VC_1868 – Methyl-accepting chemotaxis protein, Vibrio cholerae

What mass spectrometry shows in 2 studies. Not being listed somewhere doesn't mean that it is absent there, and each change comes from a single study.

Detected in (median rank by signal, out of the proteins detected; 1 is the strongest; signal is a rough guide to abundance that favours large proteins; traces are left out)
- cultured cells	#640 of 2200 (1 study)

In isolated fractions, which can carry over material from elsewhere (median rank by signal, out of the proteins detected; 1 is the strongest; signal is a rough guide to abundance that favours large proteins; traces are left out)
- cultured cells, membranes	#370 of 1700 (1 study)

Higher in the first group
- rpoN knockout vs wild type, in Vibrio cholerae cells: 2.7-fold (n=4)
- luxO knockout vs wild type, in Vibrio cholerae cells: 2.2-fold (n=4)
- hapR complemented vs parent strain, in Vibrio cholerae N16961 cells: 1.9-fold (n=4)

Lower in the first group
- luxO and hapR double knockout vs luxO knockout, in Vibrio cholerae cells: 3.9-fold (n=4)